# Leaf proteome response to 10 days of drought in maize inbred B73 (1 to 305 of 610)

Plants of the drought-sensitive maize inbred B73 were grown to the third-leaf stage. Watering was then withheld for 10 days while control plants stayed irrigated. Soluble leaf proteins were depleted of RuBisCO and compared by label-free mass spectrometry.

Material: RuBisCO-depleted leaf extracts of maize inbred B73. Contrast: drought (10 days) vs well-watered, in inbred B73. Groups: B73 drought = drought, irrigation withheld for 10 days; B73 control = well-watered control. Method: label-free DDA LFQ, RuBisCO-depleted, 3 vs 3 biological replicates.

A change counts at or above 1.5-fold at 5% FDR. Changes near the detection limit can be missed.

Of 1999 proteins compared, 323 were higher and 287 lower in “B73 drought” than in “B73 control”.

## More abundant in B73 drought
LOC100285725 (ABA-responsive protein): 350×, 3/3 agree; LOC107403162 (Nonspecific lipid-transfer protein): 150×, 3/3 agree; LOC100273206 (Early nodulin-like protein 9): 86×, 3/3 agree; LOC100192110 (Ribonuclease 1): 35×, 3/3 agree; LOC542251 (Dehydrin3): 33×, 3/3 agree; ZEAMMB73_Zm00001d044686 (Non-specific lipid-transfer protein): 28×, 3/3 agree; LOC103640860 (Laccase): 25×, 3/3 agree; P19656 (Non-specific lipid-transfer protein): 24×, 3/3 agree; FER1 (Ferritin-1, chloroplastic): 24×, 3/3 agree; B4FB54 (Non-specific lipid-transfer protein): 17×, 3/3 agree; ZEAMMB73_Zm00001d020780 (Glutathione transferase GST 23): 17×, 3/3 agree; ZEAMMB73_Zm00001d019629 (Alkyl transferase): 12×, 3/3 agree; gols3 (Hexosyltransferase): 11×, 3/3 agree; ZEAMMB73_Zm00001d014325 (Calcium-binding EF-hand family protein): 10×, 3/3 agree; B4FTF3 (BURP domain protein RD22): 9.5×, 3/3 agree; ZEAMMB73_Zm00001d024379 (Xyloglucan endotransglucosylase/hydrolase): 8.8×, 3/3 agree; ZEAMMB73_Zm00001d005454 (rRNA N-glycosidase): 8.4×, 3/3 agree; ZEAMMB73_Zm00001d028775 (Thioredoxin superfamily protein): 8.1×, 3/3 agree; LOC100273384 (Osmotin-like protein OSM34): 7.9×, 3/3 agree; ZEAMMB73_Zm00001d013390 (Glucan endo-1,3-beta-glucosidase 7): 7.9×, 3/3 agree; ZEAMMB73_Zm00001d018966 (Acidic endochitinase): 7.6×, 3/3 agree.
LOC542304 (Abscisic acid stress ripening1): 7.5×, 3/3 agree; ZEAMMB73_Zm00001d039575 (1-aminocyclopropane-1-carboxylate oxidase): 7.4×, 3/3 agree; ZEAMMB73_Zm00001d026649 (Opaque endosperm7): 7.2×, 3/3 agree; CYP74A2_1 (Allene oxide synthase 2): 6.2×, 3/3 agree; LOC100274292 (Hydroxyproline-rich glycoprotein family protein): 6.1×, 3/3 agree; A0A1D6N521 (Lipoxygenase): 6×, 3/3 agree; C4J410 (Heat shock 70 kDa protein): 5.9×, 3/3 agree; ZEAMMB73_Zm00001d028692 (Glutathione S-transferase L2 chloroplastic): 5.9×, 3/3 agree; LOC100276695 (Osmotin-like protein OSM34): 5.7×, 3/3 agree; LOX (Lipoxygenase): 5.4×, 3/3 agree; ZEAMMB73_Zm00001d025574 (Putative plastid-lipid-associated protein 2 chloroplastic): 5.4×, 3/3 agree; LOC100192117 (Pathogenesis-related protein 10): 4.8×, 3/3 agree; ADH1 (Alcohol dehydrogenase 1): 4.8×, 3/3 agree; B6TM55 (APx1-Cytosolic Ascorbate Peroxidase): 4.7×, 3/3 agree; LIP (Malate synthase, glyoxysomal): 4.7×, 3/3 agree; ZEAMMB73_Zm00001d043795 (Glutathione S-transferase GSTU6): 4.4×, 3/3 agree; ZEAMMB73_Zm00001d009084 (S-adenosyl-L-methionine-dependent methyltransferase superfamily protein): 4.4×, 3/3 agree; ZEAMMB73_Zm00001d036951 (Glutathione transferase19): 4.4×, 3/3 agree; LOC100191178 (GDSL esterase/lipase): 4.2×, 3/3 agree; A0A1D6MMA1 (Bowman-Birk type wound-induced proteinase inhibitor WIP1): 4.2×, 3/3 agree; ZEAMMB73_Zm00001d013551 (Glycine-rich protein): 4.2×, 3/3 agree.
A0A1D6EGA9 (Aconitate hydratase): 4.1×, 3/3 agree; LOX11 (Lipoxygenase): 4.1×, 3/3 agree; ZEAMMB73_Zm00001d010698 (NAD(P)H dehydrogenase (Quinone) FQR1): 4.1×, 3/3 agree; ZEAMMB73_Zm00001d023344 (Non-specific lipid-transfer protein): 4×, 3/3 agree; ZEAMMB73_Zm00001d015356 (4-hydroxyphenylpyruvate dioxygenase): 4×, 3/3 agree; ZEAMMB73_Zm00001d047765 (Glutathione S-transferase L2 chloroplastic): 4×, 3/3 agree; LOC100281378 (Alpha/beta-Hydrolases superfamily protein): 3.9×, 3/3 agree; LOC100283791 (Fiber protein Fb19): 3.8×, 3/3 agree; ZEAMMB73_Zm00001d027525 (Basic endochitinase B): 3.8×, 3/3 agree; cl2-1 (Legumin-like protein): 3.7×, 3/3 agree; LOC100280965 (CDGSH iron-sulfur domain-containing protein NEET): 3.7×, 3/3 agree; ZEAMMB73_Zm00001d033468 (Lactoylglutathione lyase / glyoxalase I family protein): 3.7×, 3/3 agree; ZEAMMB73_Zm00001d022327 (Gibberellin receptor GID1L2): 3.6×, 3/3 agree; PLD1 (Phospholipase D alpha 1): 3.6×, 3/3 agree; ZEAMMB73_Zm00001d003712 (Abscisic acid stress ripening3): 3.6×, 3/3 agree; B6TIK3 (Stress protein): 3.5×, 3/3 agree; LOC100191584 (Xyloglucan endotransglucosylase/hydrolase): 3.4×, 3/3 agree; LOC100382120 (Monodehydroascorbate reductase 1 peroxisomal): 3.3×, 3/3 agree; LOC542631 (Glutathione S-transferase GSTU6): 3.3×, 3/3 agree; LOC732753 (Cysteine proteinase inhibitor): 3.3×, 3/3 agree; LOC541837 (Glutathione S-transferase GST 24): 3.3×, 3/3 agree.
B4F871 (Protein DJ-1 homolog D): 3.2×, 3/3 agree; A0A096SZL3 (DNAJ heat shock N-terminal domain-containing protein): 3.2×, 3/3 agree; ZEAMMB73_Zm00001d024314 (Putative cinnamyl-alcohol dehydrogenase family protein): 3.1×, 3/3 agree; B6TQX4 (Auxin-repressed 12.5 kDa protein): 3.1×, 3/3 agree; POD1 (APx1-Cytosolic Ascorbate Peroxidase): 3.1×, 3/3 agree; LOC100191531 (Lipid transfer protein): 3.1×, 3/3 agree; ZEAMMB73_Zm00001d042555 (Zinc-binding dehydrogenase family protein): 3.1×, 3/3 agree; LOC100272258 (Putative carboxylesterase 2): 3.1×, 3/3 agree; B4FHJ2 (Xylose isomerase): 3.1×, 3/3 agree; ZEAMMB73_Zm00001d031934 (Chlorophyllase-1): 3.1×, 3/3 agree; ZEAMMB73_Zm00001d031267 (Aldolase-type TIM barrel family protein): 3×, 3/3 agree; B6TW65 (Beta-glucosidase): 3×, 3/3 agree; ZEAMMB73_Zm00001d026368 (Thioredoxin-like 4): 3×, 3/3 agree; ZEAMMB73_Zm00001d048021 (Allene oxide synthase1): 3×, 3/3 agree; pco103560(319) (Protein P21): 3×, 3/3 agree; B4FWU6 (Glutathione reductase): 2.9×, 3/3 agree; ZEAMMB73_Zm00001d018090 (Annexin): 2.9×, 3/3 agree; A0A1D6MVW9 (p-loop containing nucleoside triphosphate hydrolase superfamily protein): 2.9×, 3/3 agree; LOC100280914 (Flavoprotein wrbA): 2.9×, 3/3 agree; cc9 (Cysteine proteinase inhibitor): 2.8×, 3/3 agree; C0PGW3 (Soluble epoxide hydrolase): 2.8×, 3/3 agree.
A0A1D6DW37 (Insect resistance3): 2.8×, 3/3 agree; A0A1D6MHS4 (Phosphotransferase): 2.8×, 3/3 agree; ZEAMMB73_Zm00001d025166 (Putative quinone-oxidoreductase homolog chloroplastic): 2.8×, 3/3 agree; LOC100192561 (Pathogenesis-related thaumatin superfamily protein): 2.8×, 3/3 agree; LOC100216819 (Mannitol dehydrogenase): 2.8×, 3/3 agree; LOC100193626 (Arginine decarboxylase): 2.8×, 3/3 agree; ZEAMMB73_Zm00001d042022 (Peroxidase): 2.8×, 3/3 agree; B6TY10 (Dihydroflavonol-4-reductase): 2.7×, 3/3 agree; ZEAMMB73_Zm00001d042884 (Acyl-coenzyme A oxidase): 2.7×, 3/3 agree; ZEAMMB73_Zm00001d052458 (Putative calcium-binding protein CML50): 2.7×, 3/3 agree; ZEAMMB73_Zm00001d037573 (USP family protein): 2.7×, 3/3 agree; ZEAMMB73_Zm00001d022277 (TolB protein-related): 2.6×, 3/3 agree; ZEAMMB73_Zm00001d024886 (Zinc finger (C3HC4-type RING finger) family protein): 2.6×, 3/3 agree; LOC100282715 (Esterase): 2.6×, 3/3 agree; SODCC.2/SODCC.3 (Superoxide dismutase [Cu-Zn] 4AP): 2.6×, 3/3 agree; A0A1D6MM83 (Bowman-Birk type trypsin inhibitor): 2.6×, 3/3 agree; LOC100272649 (Purple acid phosphatase): 2.5×, 3/3 agree; B4FIH9 (Xylose isomerase): 2.5×, 3/3 agree; LOC100273121 (Carboxypeptidase): 2.5×, 3/3 agree; B4FRG1 (14-3-3-like protein): 2.5×, 3/3 agree; LOC100285763 (Glutathione S-transferase T1): 2.5×, 3/3 agree.
ZEAMMB73_Zm00001d019217 (ABC2 homolog 13): 2.5×, 3/3 agree; B4FUH2 (Aspartate aminotransferase): 2.5×, 3/3 agree; LOC542163 (Putative inactive linolenate hydroperoxide lyase): 2.5×, 3/3 agree; ZEAMMB73_Zm00001d029455 (Ubiquinone biosynthesis protein COQ9 mitochondrial): 2.5×, 3/3 agree; ZEAMMB73_Zm00001d032442 (Cytochrome b5 isoform E): 2.5×, 3/3 agree; ZEAMMB73_Zm00001d011079 (Subtilisin-chymotrypsin inhibitor-2A): 2.5×, 3/3 agree; BZ1 (Anthocyanidin 3-O-glucosyltransferase): 2.5×, 3/3 agree; B8A2B0 (Aspartic proteinase A1): 2.5×, 3/3 agree; A0A1D6GTY3 (Bifunctional inhibitor/lipid-transfer protein/seed storage 2S albumin superfamily protein): 2.4×, 3/3 agree; B4G206 (DNA-(Apurinic or apyrimidinic site) lyase 2): 2.4×, 3/3 agree; ZEAMMB73_Zm00001d030698 (Uncharacterized protein): 2.4×, 3/3 agree; ZEAMMB73_Zm00001d053288 (Fasciclin-like arabinogalactan protein 6): 2.4×, 3/3 agree; B6SKN3 (1,2-dihydroxy-3-keto-5-methylthiopentene dioxygenase): 2.4×, 3/3 agree; ZEAMMB73_Zm00001d020808 (Peroxidase): 2.4×, 3/3 agree; LOC100278440 (Thioredoxin superfamily protein): 2.4×, 3/3 agree; adh1F (Cystathionine beta synthase domain protein1): 2.4×, 3/3 agree; ZEAMMB73_Zm00001d026573 (Methylthioribose kinase): 2.4×, 3/3 agree; A0A1D6PJF0 (Calcium-binding EF hand family protein): 2.4×, 2/2 agree; SBP1 (Herbicide safener binding protein): 2.4×, 3/3 agree; ZEAMMB73_Zm00001d024952 (Aconitate hydratase): 2.4×, 3/3 agree; LOC100192768 (Soluble epoxide hydrolase): 2.3×, 3/3 agree.
C0PFX0 (Glucose-6-phosphate 1-dehydrogenase): 2.3×, 3/3 agree; LOC100275878 (Thylakoid soluble phosphoprotein TSP9): 2.3×, 3/3 agree; LOC100273230 (Dirigent protein): 2.3×, 3/3 agree; ZEAMMB73_Zm00001d013635 (O-Glycosyl hydrolase family 17 protein): 2.3×, 3/3 agree; GST4 (Glutathione S-transferase 4): 2.3×, 3/3 agree; ZEAMMB73_Zm00001d049789 (Auxin-responsive family protein): 2.3×, 3/3 agree; ZEAMMB73_Zm00001d005818 (Aldehyde dehydrogenase family 7 member B4): 2.3×, 3/3 agree; LOC100282160 (CBS domain containing protein): 2.3×, 3/3 agree; ZEAMMB73_Zm00001d013737 (Serpin-Z1): 2.3×, 3/3 agree; B4FPA0 (Alpha/beta-Hydrolases superfamily protein): 2.2×, 3/3 agree; LOC100272437 (MAP3K-like protein kinase): 2.2×, 3/3 agree; LOC541991 (Glutathione transferase6): 2.2×, 3/3 agree; LOC100284078 (Plastid-lipid-associated protein 2): 2.2×, 3/3 agree; B4G1R3 (Ras-related protein RABH1b): 2.2×, 3/3 agree.

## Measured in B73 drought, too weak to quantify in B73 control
DHN1 (Dehydrin DHN1): 3/3 replicates; LOC100284997 (Bifunctional inhibitor/lipid-transfer protein/seed storage 2S albumin superfamily protein): 3/3 replicates; ZEAMMB73_Zm00001d003760 (Bifunctional inhibitor/lipid-transfer protein/seed storage 2S albumin superfamily protein): 3/3 replicates; ZEAMMB73_Zm00001d033369 (Gibberellin-regulated protein 1): 3/3 replicates; MGL3 (Late embryogenesis abundant protein, group 3): 3/3 replicates; LOC100275030 (Uncharacterized protein): 3/3 replicates; LOC100277743 (Triacylglycerol lipase-like 1): 3/3 replicates; A0A1D6NEY3 (Glutathione S-transferase GSTU6): 3/3 replicates; LOC100283788 (Lipid binding protein): 3/3 replicates; A0A1D6KR83 (Low-temperature-induced 65 kDa protein): 3/3 replicates; B4F9E8 (17.4 kDa class III heat shock protein): 3/3 replicates; K7VJF3 (Heat shock 70 kDa protein 5): 3/3 replicates; A0A1D6K2F6 (Sucrose synthase): 3/3 replicates; A0A1D6FH03 (p-loop containing nucleoside triphosphate hydrolase superfamily protein): 3/3 replicates; LOC100278780 (AT3g10020/T22K18_16-like protein): 3/3 replicates; ZEAMMB73_Zm00001d044022 (Seed maturation protein PM41): 3/3 replicates; FER2 (Ferritin-2, chloroplastic): 3/3 replicates; ZEAMMB73_Zm00001d034062 (PLASMODESMATA CALLOSE-BINDING PROTEIN 2): 3/3 replicates; A0A1D6GNF8 (Low-temperature-induced 65 kDa protein): 3/3 replicates; LOC100274923 (Transcription activator-related): 3/3 replicates; LOC100281648 (Seed maturation protein PM41): 3/3 replicates; LOC100280576 (16.9 kDa class I heat shock protein 1): 3/3 replicates; LOC100286044 (16.9 kDa class I heat shock protein 1): 3/3 replicates; ZEAMMB73_Zm00001d042088 (Uridine 5-monophosphate synthase): 3/3 replicates; Hm1 (NADPH HC-toxin reductase 1): 3/3 replicates.

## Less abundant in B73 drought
ZEAMMB73_Zm00001d025099 (FPF1-like protein 1): 11×, 3/3 agree; Q9SLZ0 (Phosphoenolpyruvate carboxykinase (ATP)): 9.2×, 3/3 agree; THI1-2 (Thiamine thiazole synthase 2, chloroplastic): 7×, 2/2 agree; LOC100194360 (S-adenosylmethionine synthase): 6.7×, 3/3 agree; ZEAMMB73_Zm00001d026603 (Magnesium-chelatase subunit ChlH chloroplastic): 6.7×, 3/3 agree; LOC100272845 (Fructose-bisphosphate aldolase): 6.6×, 2/2 agree; LOC100273196 (Fructose-bisphosphate aldolase): 6.4×, 3/3 agree; B8A046 (Phenylalanine ammonia-lyase): 6.3×, 3/3 agree.
PDRP1 (Pyruvate, phosphate dikinase regulatory protein, chloroplastic): 6×, 3/3 agree; C2 (Chalcone synthase C2): 5.8×, 3/3 agree; MOD1 (NADP-dependent malic enzyme, chloroplastic): 5.5×, 3/3 agree; ZEAMMB73_Zm00001d042840 (Sedoheptulose-17-bisphosphatase chloroplastic): 5.3×, 3/3 agree; ZEAMMB73_Zm00001d024835 (Putative thioredoxin superfamily protein): 5.2×, 3/3 agree; B6SP99 (Photosynthetic NDH subunit of subcomplex B 1 chloroplastic): 5.1×, 3/3 agree; A0A1X7YHV0 (Malic enzyme): 4.8×, 3/3 agree; LOC105667212 (Nascent polypeptide-associated complex subunit beta): 4.6×, 3/3 agree.
A0A1D6QDB3 (Chaperonin10): 4.4×, 3/3 agree; LOC100281924 (ATP synthase subunit delta chloroplastic): 4.3×, 3/3 agree; ZEAMMB73_Zm00001d038163 (Pyruvate orthophosphate dikinase1): 4.3×, 3/3 agree; NIR (Ferredoxin--nitrite reductase, chloroplastic): 4.1×, 3/3 agree; LOC100191635 (Uncharacterized protein): 4×, 3/3 agree; B6SRJ5 (Bifunctional 3-phosphoadenosine 5-phosphosulfate synthetase 2): 3.9×, 3/3 agree; A0A1D6F3N9 (Elongation factor Ts, mitochondrial): 3.8×, 3/3 agree; A0A1D6IK08 (Phospho-2-dehydro-3-deoxyheptonate aldolase): 3.8×, 3/3 agree.
ZEAMMB73_Zm00001d017118 (Protein HHL1 chloroplastic): 3.8×, 3/3 agree; ZEAMMB73_Zm00001d032114 (D-3-phosphoglycerate dehydrogenase 2 chloroplastic): 3.8×, 3/3 agree; LOC100285183 (Subtilisin-like protease): 3.8×, 2/2 agree; RPS13_2 (30S ribosomal protein S13 chloroplastic): 3.7×, 3/3 agree; B4FR80 (Post-illumination chlorophyll fluorescence increase): 3.7×, 2/2 agree; rbcL (Ribulose bisphosphate carboxylase large chain): 3.7×, 3/3 agree; ZEAMMB73_Zm00001d042867 (Bowman-birk inhibitor1): 3.7×, 3/3 agree; B4G0R1 (Nucleoside diphosphate kinase): 3.6×, 3/3 agree.
LOC100194135 (Natterin-4): 3.6×, 3/3 agree; LOC100279149 (Alanine aminotransferase10): 3.6×, 3/3 agree; ZEAMMB73_Zm00001d035212 (Chloroplast stem-loop binding protein of 41 kDa b chloroplastic): 3.5×, 3/3 agree; ZEAMMB73_Zm00001d003379 (Major latex protein 22): 3.5×, 3/3 agree; RCA1 (Ribulose bisphosphate carboxylase/oxygenase activase, chloroplastic): 3.5×, 3/3 agree; ZEAMMB73_Zm00001d004894 (Ribulose bisphosphate carboxylase small chain): 3.4×, 3/3 agree; ZEAMMB73_Zm00001d021596 (Adenosine 5-phosphosulfate reductase-like1): 3.4×, 3/3 agree; rps18 (Small ribosomal subunit protein bS18c): 3.4×, 3/3 agree.
ZEAMMB73_Zm00001d004626 (Putative beta-D-xylosidase 7): 3.3×, 3/3 agree; ZEAMMB73_Zm00001d010321 (Pyruvate, phosphate dikinase): 3.3×, 3/3 agree; SUS1 (Sucrose synthase 2): 3.2×, 3/3 agree; B4FZP0 (Mg-protoporphyrin IX chelatase): 3.2×, 3/3 agree; BSD2 (Protein BUNDLE SHEATH DEFECTIVE 2, chloroplastic): 3.2×, 3/3 agree; B4FD81 (Chaperone DnaJ-domain superfamily protein): 3.1×, 2/2 agree; FDX1 (Ferredoxin-1, chloroplastic): 3.1×, 3/3 agree; LOC100279822 (S-adenosylmethionine synthase): 3.1×, 3/3 agree.
B4FJ34 (DUF538 family protein): 3.1×, 2/2 agree; LOC103646784 (Natterin-4): 3.1×, 3/3 agree; RBCS (Ribulose bisphosphate carboxylase small subunit, chloroplastic): 3.1×, 3/3 agree; SPS3_3 (Putative solanesyl-diphosphate synthase 3, chloroplastic): 3×, 3/3 agree; LOC542290 (Glyceraldehyde-3-phosphate dehydrogenase): 3×, 3/3 agree; LOC100422791 (Nascent polypeptide-associated complex subunit beta): 3×, 2/2 agree; B8A2G7 (Alba DNA/RNA-binding protein): 2.9×, 3/3 agree; PEP1 (Phosphoenolpyruvate carboxylase 1): 2.9×, 3/3 agree.
A0A1D6P3C9 (Fructose-bisphosphate aldolase 7 cytosolic): 2.9×, 3/3 agree; K7TSQ4 (Carboxypeptidase): 2.9×, 3/3 agree; LOC100191631 (Beta-galactosidase): 2.8×, 3/3 agree; LOC100279565 (Pyruvate phosphate dikinase regulatory protein 2): 2.8×, 3/3 agree; K7USR3 (Magnesium-protoporphyrin IX monomethyl ester [oxidative] cyclase chloroplastic): 2.8×, 3/3 agree; ZEAMMB73_Zm00001d016691 (Copper transport protein CCH): 2.8×, 3/3 agree; ZEAMMB73_Zm00001d047477 (Nascent polypeptide-associated complex alpha subunit-like protein): 2.8×, 3/3 agree; ZEAMMB73_Zm00001d007073 (Carboxypeptidase): 2.7×, 3/3 agree.
ZEAMMB73_Zm00001d018623 (Photosynthetic NDH subunit of lumenal location 3 chloroplastic): 2.7×, 3/3 agree; ZEAMMB73_Zm00001d031899 (Malate dehydrogenase [NADP], chloroplastic): 2.7×, 3/3 agree; ZEAMMB73_Zm00001d021620 (ATP synthase subunit gamma, chloroplastic): 2.7×, 3/3 agree; ZEAMMB73_Zm00001d008209 (Peptidyl-prolyl cis-trans isomerase): 2.7×, 3/3 agree; A0A1D6Q8I9 (Pyrophosphate--fructose 6-phosphate 1-phosphotransferase subunit alpha): 2.7×, 3/3 agree; ZEAMMB73_Zm00001d045228 (Cysteine proteinases superfamily protein): 2.7×, 2/2 agree; LOC100275367 (Uncharacterized protein): 2.7×, 3/3 agree; A0A1D6IJ76 (Glyceraldehyde-3-phosphate dehydrogenase A): 2.7×, 3/3 agree.
LOC103646146 (Elongation factor G, chloroplastic): 2.6×, 3/3 agree; ZEAMMB73_Zm00001d034241 (Malate dehydrogenase): 2.6×, 3/3 agree; A0A1D6N905 (Beta-glucosidase 11): 2.6×, 3/3 agree; ZEAMMB73_Zm00001d018633 (Pyridoxal 5-phosphate synthase-like subunit PDX1.2): 2.6×, 3/3 agree; A0A1D6K1W7 (ABC transporter E family member 2): 2.6×, 3/3 agree; LOC103641883 (Elongation factor G, chloroplastic): 2.6×, 3/3 agree; C0PFQ7 (ATP sulfurylase 1 chloroplastic): 2.6×, 3/3 agree; LOC100283433 (Cysteine protease5): 2.6×, 3/3 agree.
rps3 (Small ribosomal subunit protein uS3c): 2.6×, 3/3 agree; TUBB6 (Tubulin beta-6 chain): 2.6×, 3/3 agree; ZEAMMB73_Zm00001d028562 (Fructose-1,6-bisphosphatase): 2.5×, 3/3 agree; LOC100282189 (Thioredoxin-like protein CDSP32 chloroplastic): 2.5×, 3/3 agree; ZEAMMB73_Zm00001d018412 (50S ribosomal protein L9 chloroplastic): 2.5×, 3/3 agree; ZEAMMB73_Zm00001d045261 (Starch synthase, chloroplastic/amyloplastic): 2.5×, 3/3 agree; B4FRQ1 (Ribulose-phosphate 3-epimerase): 2.5×, 3/3 agree; ZEAMMB73_Zm00001d027330 (Remorin): 2.5×, 3/3 agree.
LOC103651360 (Potassium/sodium hyperpolarization-activated cyclic nucleotide-gated channel 1): 2.5×, 3/3 agree; B6T346 (THO complex subunit 4B): 2.5×, 3/3 agree; ZEAMMB73_Zm00001d004342 (Natterin-4): 2.5×, 3/3 agree; ZEAMMB73_Zm00001d042727 (Fructose-16-bisphosphatase cytosolic): 2.5×, 3/3 agree; ZEAMMB73_Zm00001d024635 (Chaperone protein dnaJ A6 chloroplastic): 2.5×, 3/3 agree; ZEAMMB73_Zm00001d015204 (50S ribosomal protein L3-1 chloroplastic): 2.5×, 3/3 agree; K7W1Y2 (50S ribosomal protein L27 chloroplastic): 2.5×, 3/3 agree; LOC100284040 (Elongation factor Tu): 2.4×, 3/3 agree.
ZEAMMB73_Zm00001d010871 (Thioredoxin F2 chloroplastic): 2.4×, 3/3 agree; GLN2 (Glutamine synthetase, chloroplastic): 2.4×, 3/3 agree; B4FNT1 (Elongation factor 1-beta): 2.4×, 3/3 agree; A0A1D6N4Z9 (Membrane-associated protein VIPP1 chloroplastic): 2.4×, 3/3 agree; ZEAMMB73_Zm00001d034828 (Nucleic acid-binding proteins superfamily): 2.4×, 3/3 agree; ZEAMMB73_Zm00001d022513 (Elongation factor 1-beta 2): 2.4×, 3/3 agree; LOS1_1 (Elongation factor 2): 2.4×, 3/3 agree; ZEAMMB73_Zm00001d052684 (O-methyltransferase ZRP4): 2.4×, 3/3 agree.
ZEAMMB73_Zm00001d031344 (Induced stolen tip protein TUB8): 2.4×, 3/3 agree; ZEAMMB73_Zm00001d042620 (NAD(P)H-quinone oxidoreductase subunit N chloroplastic): 2.4×, 3/3 agree; ZEAMMB73_Zm00001d047793 (ADP-ribosylation factor GTPase-activating protein AGD7): 2.3×, 2/2 agree; ZEAMMB73_Zm00001d007858 (Pyridoxal reductase chloroplastic): 2.3×, 3/3 agree; GAPA (Glyceraldehyde-3-phosphate dehydrogenase A, chloroplastic): 2.3×, 3/3 agree; ZEAMMB73_Zm00001d027518 (Signal recognition particle 43 kDa protein chloroplastic): 2.3×, 3/3 agree; P80680 (Ferredoxin-thioredoxin reductase, variable chain): 2.3×, 3/3 agree; atpB (ATP synthase subunit beta, chloroplastic): 2.3×, 3/3 agree.
ZEAMMB73_Zm00001d031168 (Glycine-rich RNA-binding protein 2): 2.3×, 3/3 agree; LOC100285190 (Phosphoserine phosphatase chloroplastic): 2.3×, 3/3 agree; ZEAMMB73_Zm00001d034705 (Uncharacterized protein): 2.3×, 3/3 agree; L-FNRII (Ferredoxin--NADP reductase, chloroplastic): 2.3×, 3/3 agree; C0P8S9 (RNA-binding (RRM/RBD/RNP motifs) family protein): 2.3×, 2/2 agree; LOC100194217 (Glycine-rich RNA-binding, abscisic acid-inducible protein): 2.3×, 3/3 agree; ZEAMMB73_Zm00001d023376 (Aluminum-induced protein homolog1): 2.3×, 3/3 agree; LOC100284630 (Copper-transporting ATPase PAA1): 2.3×, 3/3 agree.
ZEAMMB73_Zm00001d011826 (NAD(P)H-quinone oxidoreductase subunit O chloroplastic): 2.3×, 2/2 agree; LOC100282845 (Phosphoribulokinase): 2.3×, 3/3 agree; ZEAMMB73_Zm00001d028950 (DUF3148 family protein): 2.2×, 3/3 agree; ZEAMMB73_Zm00001d035737 (D-glycerate 3-kinase chloroplastic): 2.2×, 3/3 agree; LOC100281348 (Plastid-specific 30S ribosomal protein 2): 2.2×, 3/3 agree; LOC100285173 (50S ribosomal protein L11 chloroplastic): 2.2×, 3/3 agree; LOC100284837 (Quinone oxidoreductase-like protein At1g23740): 2.2×, 3/3 agree; ZEAMMB73_Zm00001d045221 (Thiol protease SEN102): 2.2×, 3/3 agree.
ZEAMMB73_Zm00001d009127 (ATP-citrate synthase beta chain protein 2): 2.2×, 3/3 agree; atpA (ATP synthase subunit alpha, chloroplastic): 2.2×, 3/3 agree; LOC100283194 (Elongation factor Tu): 2.2×, 3/3 agree; ZEAMMB73_Zm00001d002815 (NAD(P)H-quinone oxidoreductase subunit M chloroplastic): 2.2×, 3/3 agree; rps16 (Small ribosomal subunit protein bS16c): 2.2×, 2/2 agree; LOC100282643 (Ferredoxin--NADP reductase, chloroplastic): 2.2×, 3/3 agree; ZEAMMB73_Zm00001d037681 (Vegetative storage protein 2): 2.2×, 3/3 agree; ZEAMMB73_Zm00001d044925 (CP12-1): 2.2×, 3/3 agree.
B4F8P4 (Anthranilate synthase alpha subunit 2 chloroplastic): 2.2×, 3/3 agree; ZEAMMB73_Zm00001d023792 (Phosphoglucan water dikinase chloroplastic): 2.2×, 3/3 agree; LOC100277322 (Rubisco accumulation factor2): 2.2×, 2/2 agree; rps4 (Small ribosomal subunit protein uS4c): 2.2×, 3/3 agree.

The rise of dehydrins, an ABA-responsive protein, a group 3 late embryogenesis abundant protein, galactinol synthase, RD22 and ABA stress ripening protein is a textbook drought and abscisic acid signature. Several non-specific lipid-transfer proteins, glutathione transferases and jasmonate-pathway enzymes (lipoxygenase, allene oxide synthase) also accumulate. On the other side, C4 and chloroplast enzymes fall, including PPDK and its regulatory protein, NADP-malic enzyme, PEP carboxykinase and sedoheptulose-bisphosphatase.